Bacteroides thetaiotaomicron Adenylosuccinate lyase (BT_3871) [Q8A100]

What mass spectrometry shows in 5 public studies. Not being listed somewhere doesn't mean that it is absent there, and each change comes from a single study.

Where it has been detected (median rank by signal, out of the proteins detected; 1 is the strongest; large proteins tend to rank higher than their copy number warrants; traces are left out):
• cultured cells (Bacteroides thetaiotaomicron with Agathobacter rectalis); no. 300 of 2000 (1 study)
• cultured cells; no. 300 of 1900 (4 studies, 85 to 570)

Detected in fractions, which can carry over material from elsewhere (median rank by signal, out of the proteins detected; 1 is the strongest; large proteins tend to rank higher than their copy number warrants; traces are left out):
• cultured cells, membranes; no. 780 of 3200 (1 study)